Title: ACP1 (LMWPc domain-containing protein), Chlorocebus sabaeus [A0A0D9R3C5]

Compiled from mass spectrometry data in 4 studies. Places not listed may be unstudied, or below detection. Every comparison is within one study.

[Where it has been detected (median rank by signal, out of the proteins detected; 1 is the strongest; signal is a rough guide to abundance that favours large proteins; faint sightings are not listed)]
COS-7 cells: rank 890 of 7900 (1 study)
Vero E6 cells (Chlorocebus sabaeus with Severe acute respiratory syndrome coronavirus 2): rank 1200 of 5300 (2 studies, 1000 to 1300)
Vero E6 cells: rank 1700 of 5100 (2 studies, 1200 to 2200)